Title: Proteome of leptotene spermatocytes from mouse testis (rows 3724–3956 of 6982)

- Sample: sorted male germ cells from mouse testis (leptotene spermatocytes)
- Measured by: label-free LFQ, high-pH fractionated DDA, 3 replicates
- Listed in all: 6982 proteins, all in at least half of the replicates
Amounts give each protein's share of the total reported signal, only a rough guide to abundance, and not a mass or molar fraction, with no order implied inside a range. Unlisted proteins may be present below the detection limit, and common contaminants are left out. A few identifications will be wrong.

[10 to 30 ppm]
Gene	Protein id	Protein
Aar2	Q9D2V5	Protein AAR2 homolog
Abca5	Q8K448	Cholesterol transporter ABCA5
Acadsb	Q9DBL1	Short/branched chain specific acyl-CoA dehydrogenase, mitochondrial
Adam10	O35598	Disintegrin and metalloproteinase domain-containing protein 10
Adarb1	Q91ZS8	Double-stranded RNA-specific editase 1
Agpat5	Q9D1E8	1-acyl-sn-glycerol-3-phosphate acyltransferase epsilon
Akr1e2	Q9DCT1	1,5-anhydro-D-fructose reductase
Akt3	Q9WUA6	RAC-gamma serine/threonine-protein kinase
Alg5	Q9DB25	Dolichyl-phosphate beta-glucosyltransferase
Ammecr1	Q9JHT5	Nuclear protein AMMECR1
Anapc7	Q9WVM3	Anaphase-promoting complex subunit 7
Angel2	Q8K1C0	Protein angel homolog 2
Ankrd28	Q505D1	Serine/threonine-protein phosphatase 6 regulatory ankyrin repeat subunit A
Arfip2	Q8K221	Arfaptin-2
Arl6ip1	Q9JKW0	ADP-ribosylation factor-like protein 6-interacting protein 1
Armh3	Q6PD19	Armadillo-like helical domain-containing protein 3
Arnt	P53762	Aryl hydrocarbon receptor nuclear translocator
Auh	Q9JLZ3	Methylglutaconyl-CoA hydratase, mitochondrial
Bag5	Q8CI32	BAG family molecular chaperone regulator 5
Bbs7	Q8K2G4	BBSome complex member BBS7
Bccip	Q9CWI3	BRCA2 and CDKN1A-interacting protein
Bles03	Q8VD62	UPF0696 protein C11orf68 homolog
Bmp2k	Q91Z96	BMP-2-inducible protein kinase
Braf	P28028	Serine/threonine-protein kinase B-raf
Brip1	Q5SXJ3	Fanconi anemia group J protein homolog
Bst2	Q8R2Q8	Bone marrow stromal antigen 2
Bzw2	Q91VK1	eIF5-mimic protein 1
Cast	P51125	Calpastatin
Cbx8	Q9QXV1	Chromobox protein homolog 8
Ccdc174	Q3U155	Coiled-coil domain-containing protein 174
Cdc42bpb	Q7TT50	Serine/threonine-protein kinase MRCK beta
Cep76	Q0VEJ0	Centrosomal protein of 76 kDa
Cfap418	Q3UJP5	Cilia- and flagella-associated protein 418
Chaf1a	Q9QWF0	Chromatin assembly factor 1 subunit A
Chmp6	P0C0A3	Charged multivesicular body protein 6
Cks1b	P61025	Cyclin-dependent kinases regulatory subunit 1
Clcn5	Q9WVD4	H(+)/Cl(-) exchange transporter 5
Clp1	Q99LI9	Polyribonucleotide 5'-hydroxyl-kinase Clp1
Cluap1	Q8R3P7	Clusterin-associated protein 1
Cndp2	Q9D1A2	Cytosolic non-specific dipeptidase
Cnnm4	Q69ZF7	Metal transporter CNNM4
Cnot4	Q8BT14	CCR4-NOT transcription complex subunit 4
Commd9	Q8K2Q0	COMM domain-containing protein 9
Comt	O88587	Catechol O-methyltransferase
Cox6a1	P43024	Cytochrome c oxidase subunit 6A1, mitochondrial
Cramp1	Q6PG95	Protein cramped-like
Crcp	O35427	DNA-directed RNA polymerase III subunit RPC9
Cspp1	B2RX88	Centrosome and spindle pole associated protein 1
Ctbs	Q8R242	Di-N-acetylchitobiase
Ctsz	Q9WUU7	Cathepsin Z
Cyp11a1	Q9QZ82	Cholesterol side-chain cleavage enzyme, mitochondrial
Dcaf11	Q91VU6	DDB1- and CUL4-associated factor 11
Dcaf5	Q80T85	DDB1- and CUL4-associated factor 5
Dcp2	Q9CYC6	m7GpppN-mRNA hydrolase
Dda1	Q9D9Z5	DET1- and DDB1-associated protein 1
Ddhd1	Q80YA3	Phospholipase DDHD1
Denr	Q9CQJ6	Density-regulated protein
Des	P31001	Desmin
Dgat1	Q9Z2A7	Diacylglycerol O-acyltransferase 1
Dgcr8	Q9EQM6	Microprocessor complex subunit DGCR8
Dnah1	E9Q8T7	Dynein axonemal heavy chain 1
Dnajc5	P60904	DnaJ homolog subfamily C member 5
Dsn1	Q9CYC5	Kinetochore-associated protein DSN1 homolog
Dsp	E9Q557	Desmoplakin
Dtd2	Q8BHA3	D-aminoacyl-tRNA deacylase 2
Dvl1	P51141	Segment polarity protein dishevelled homolog DVL-1
Dync2i2	Q5U4F6	Cytoplasmic dynein 2 intermediate chain 2
Edem3	Q2HXL6	ER degradation-enhancing alpha-mannosidase-like protein 3
Edrf1	Q6GQV7	Erythroid differentiation-related factor 1
Ehbp1	Q69ZW3	EH domain-binding protein 1
Eif1ad	Q3THJ3	Probable RNA-binding protein EIF1AD
Eif2d	Q61211	Eukaryotic translation initiation factor 2D
Eif4e2	Q8BMB3	Eukaryotic translation initiation factor 4E type 2
Elmo2	Q8BHL5	Engulfment and cell motility protein 2
Elp4	Q9ER73	Elongator complex protein 4
Entpd5	Q9WUZ9	Ectonucleoside triphosphate diphosphohydrolase 5
Epb41	P48193	Protein 4.1
Exoc6b	A6H5Z3	Exocyst complex component 6B
Exoc8	Q6PGF7	Exocyst complex component 8
F8a1	Q00558	40-kDa huntingtin-associated protein
Fahd2a	Q3TC72	Oxaloacetate tautomerase Fahd2a, mitochondrial
Fau	P62862	Ubiquitin-like FUBI-ribosomal protein eS30 fusion protein
Fbxo38	Q8BMI0	F-box only protein 38
Fgfr1op2	Q9CRA9	FGFR1 oncogene partner 2 homolog
Fhod1	Q6P9Q4	FH1/FH2 domain-containing protein 1
Fmo5	P97872	Flavin-containing monooxygenase 5
Gal3st1	Q9JHE4	Galactosylceramide sulfotransferase
Garnl3	Q3V0G7	GTPase-activating Rap/Ran-GAP domain-like protein 3
Ghitm	Q91VC9	Growth hormone-inducible transmembrane protein
Gnao1	P18872	Guanine nucleotide-binding protein G(o) subunit alpha
Gtf3c5	Q8R2T8	General transcription factor 3C polypeptide 5
Hs2st1	Q8R3H7	Heparan sulfate 2-O-sulfotransferase 1
Iba57	Q8CAK1	Iron-sulfur cluster assembly factor IBA57, mitochondrial
Ier3ip1	Q9CR20	Immediate early response 3-interacting protein 1
Igfbp2	P47877	Insulin-like growth factor-binding protein 2
Isg20l2	Q3U1G5	Interferon-stimulated 20 kDa exonuclease-like 2
Jmy	Q9QXM1	Junction-mediating and -regulatory protein
Kat8	Q9D1P2	Histone acetyltransferase KAT8
Katna1	Q9WV86	Katanin p60 ATPase-containing subunit A1
Kif27	Q7M6Z4	Kinesin-like protein KIF27
Lamtor2	Q9JHS3	Ragulator complex protein LAMTOR2
Limd2	Q8BGB5	LIM domain-containing protein 2
Limk2	O54785	LIM domain kinase 2
Lrch4	Q921G6	Leucine-rich repeat and calponin homology domain-containing protein 4
Man2b2	O54782	Epididymis-specific alpha-mannosidase
Map3k3	Q61084	Mitogen-activated protein kinase kinase kinase 3
Map3k5	O35099	Mitogen-activated protein kinase kinase kinase 5
Mavs	Q8VCF0	Mitochondrial antiviral-signaling protein
Mcts2	Q9CQ21	Malignant T-cell-amplified sequence 2
Med11	Q9D8C6	Mediator of RNA polymerase II transcription subunit 11
Med15	Q924H2	Mediator of RNA polymerase II transcription subunit 15
Med22	Q62276	Mediator of RNA polymerase II transcription subunit 22
Men1	O88559	Menin
Mettl1	Q9Z120	tRNA (guanine-N(7)-)-methyltransferase
Mettl14	Q3UIK4	N(6)-adenosine-methyltransferase non-catalytic subunit METTL14
Mlf1	Q9QWV4	Myeloid leukemia factor 1
Mrpl17	Q9D8P4	Large ribosomal subunit protein bL17m
Mrpl21	Q9D1N9	Large ribosomal subunit protein bL21m
Mrpl22	Q8BU88	Large ribosomal subunit protein uL22m
Mrpl38	Q8K2M0	Large ribosomal subunit protein mL38
Mrpl4	Q9DCU6	Large ribosomal subunit protein uL4m
Mrpl47	Q8K2Y7	Large ribosomal subunit protein uL29m
Mrpl48	Q8JZS9	Large ribosomal subunit protein mL48
Msi2	Q920Q6	RNA-binding protein Musashi homolog 2
Mtarc2	Q922Q1	Mitochondrial amidoxime reducing component 2
Mtbp	Q8BJS8	Mdm2-binding protein
Mvk	Q9R008	Mevalonate kinase
Myh14	Q6URW6	Myosin-14
N4bp1	Q6A037	NEDD4-binding protein 1
Naprt	Q8CC86	Nicotinate phosphoribosyltransferase
Ncoa2	Q61026	Nuclear receptor coactivator 2
Ncor2	Q9WU42	Nuclear receptor corepressor 2
Ndor1	A2AI05	NADPH-dependent diflavin oxidoreductase 1
Ndrg1	Q62433	Protein NDRG1
Ndufv3	Q8BK30	NADH dehydrogenase [ubiquinone] flavoprotein 3, mitochondrial
Nedd4l	Q8CFI0	E3 ubiquitin-protein ligase NEDD4-like
Nek3	Q9R0A5	Serine/threonine-protein kinase Nek3
Nkrf	Q8BY02	NF-kappa-B-repressing factor
Nptn	P97300	Neuroplastin
Nsd3	Q6P2L6	Histone-lysine N-methyltransferase NSD3
Nubp2	Q9R061	Cytosolic Fe-S cluster assembly factor NUBP2
Nusap1	Q9ERH4	Nucleolar and spindle-associated protein 1
Ogfod1	Q3U0K8	Prolyl 3-hydroxylase OGFOD1
Ogfr	Q99PG2	Opioid growth factor receptor
Optn	Q8K3K8	Optineurin
Otulin	Q3UCV8	Ubiquitin thioesterase otulin
Oxa1l	Q8BGA9	Mitochondrial inner membrane protein OXA1L
P4ha1	Q60715	Prolyl 4-hydroxylase subunit alpha-1
Paat	Q9D2Q3	ATPase PAAT
Pex11b	Q9Z210	Peroxisomal membrane protein 11B
Pex16	Q91XC9	Peroxisomal membrane protein PEX16
Phax	Q9JJT9	Phosphorylated adapter RNA export protein
Phf2	Q9WTU0	Lysine-specific demethylase PHF2
Phrf1	A6H619	PHD and RING finger domain-containing protein 1
Pik3r2	O08908	Phosphatidylinositol 3-kinase regulatory subunit beta
Pkn1	P70268	Serine/threonine-protein kinase N1
Plekha7	Q3UIL6	Pleckstrin homology domain-containing family A member 7
Plk1	Q07832	Serine/threonine-protein kinase PLK1
Pnpla8	Q8K1N1	Calcium-independent phospholipase A2-gamma
Polr1e	Q8K202	DNA-directed RNA polymerase I subunit RPA49
Polr3g	Q6NXY9	DNA-directed RNA polymerase III subunit RPC7
Ppm1f	Q8CGA0	Protein phosphatase 1F
Prkaa1	Q5EG47	5'-AMP-activated protein kinase catalytic subunit alpha-1
Psmg3	Q9CZH3	Proteasome assembly chaperone 3
Ptma	P26350	Prothymosin alpha
Ptpra	P18052	Receptor-type tyrosine-protein phosphatase alpha
Ptrhd1	D3Z4S3	Putative peptidyl-tRNA hydrolase PTRHD1
Q3U6N9	Q3U6N9	UPF0488 protein C8orf33 homolog
Q8BGC1	Q8BGC1	UPF0489 protein C5orf22 homolog
Rab21	P35282	Ras-related protein Rab-21
Rab8b	P61028	Ras-related protein Rab-8B
Rabl6	Q5U3K5	Rab-like protein 6
Rad21l1	A2AU37	Double-strand-break repair protein rad21-like protein 1
Rad54b	Q6PFE3	DNA repair and recombination protein RAD54B
Ralgps2	Q9ERD6	Ras-specific guanine nucleotide-releasing factor RalGPS2
Ranbp10	Q6VN19	Ran-binding protein 10
Rap2c	Q8BU31	Ras-related protein Rap-2c
Reps2	Q80XA6	RalBP1-associated Eps domain-containing protein 2
Ric1	Q69ZJ7	Guanine nucleotide exchange factor subunit RIC1
Rpgr	Q9R0X5	X-linked retinitis pigmentosa GTPase regulator
Rsrc1	Q9DBU6	Serine/Arginine-related protein 53
Rtn1	Q8K0T0	Reticulon-1
Rufy1	Q8BIJ7	RUN and FYVE domain-containing protein 1
Rwdd1	Q9CQK7	RWD domain-containing protein 1
Rybp	Q8CCI5	RING1 and YY1-binding protein
Sall4	Q8BX22	Sal-like protein 4
Scamp2	Q9ERN0	Secretory carrier-associated membrane protein 2
Sec61g	P60060	Protein transport protein Sec61 subunit gamma
Sec62	Q8BU14	Translocation protein SEC62
Selenbp1/Selenbp2	P17563	Methanethiol oxidase
Setd2	E9Q5F9	Histone-lysine N-methyltransferase SETD2
Sipa1l3	G3X9J0	Signal-induced proliferation-associated 1-like protein 3
Sirt6	P59941	NAD-dependent protein deacylase sirtuin-6
Ska3	Q8C263	SKA complex subunit 3
Skt	A2AQ25	Sickle tail protein
Slc12a7	Q9WVL3	Solute carrier family 12 member 7
Slc38a10	Q5I012	Solute carrier family 38 member 10
Slc7a6	Q8BGK6	Y+L amino acid transporter 2
Smarcad1	Q04692	SWI/SNF-related matrix-associated actin-dependent regulator of chromatin subfamily A containing DEAD/H box 1
Stat5b	P42232	Signal transducer and activator of transcription 5B
Stx5	Q8K1E0	Syntaxin-5
Tagln	P37804	Transgelin
Tbc1d13	Q8R3D1	TBC1 domain family member 13
Tbc1d25	A1A5B6	TBC1 domain family member 25
Tbp/Tbpl2	P29037	TATA-box-binding protein
Tcea2	Q9QVN7	Transcription elongation factor A protein 2
Tcf20	Q9EPQ8	Transcription factor 20
Tgfbi	P82198	Transforming growth factor-beta-induced protein ig-h3
Them4	Q3UUI3	Acyl-coenzyme A thioesterase THEM4
Timm8a1	Q9WVA2	Mitochondrial import inner membrane translocase subunit Tim8 A
Timmdc1	Q8BUY5	Complex I assembly factor TIMMDC1, mitochondrial
Tmem263	Q9DAM7	Transmembrane protein 263
Tnks1bp1	P58871	182 kDa tankyrase-1-binding protein
Traf3ip1	Q149C2	TRAF3-interacting protein 1
Trim71	Q1PSW8	E3 ubiquitin-protein ligase TRIM71
Trip10	Q8CJ53	Cdc42-interacting protein 4
Tubgcp6	G5E8P0	Gamma-tubulin complex component 6
Ube2e1	P52482	Ubiquitin-conjugating enzyme E2 E1
Ube2g2	P60605	Ubiquitin-conjugating enzyme E2 G2
Uevld	Q3U1V6	Ubiquitin-conjugating enzyme E2 variant 3
Ulk3	Q3U3Q1	Serine/threonine-protein kinase ULK3
Uvrag	Q8K245	UV radiation resistance-associated protein
Vps13b	Q80TY5	Intermembrane lipid transfer protein VPS13B
Vps18	Q8R307	Vacuolar protein sorting-associated protein 18 homolog
Vrk2	Q8BN21	Serine/threonine-protein kinase VRK2
Wdr19	Q3UGF1	WD repeat-containing protein 19
Xiap	Q60989	E3 ubiquitin-protein ligase XIAP
Yeats4	Q9CR11	YEATS domain-containing protein 4
Yy1	Q00899	Transcriptional repressor protein YY1
Zmat2	Q9CPW7	Zinc finger matrin-type protein 2
Zmym4	A2A791	Zinc finger MYM-type protein 4
Znf593	Q9DB42	Zinc finger protein 593
Zscan21	Q07231	Zinc finger and SCAN domain-containing protein 21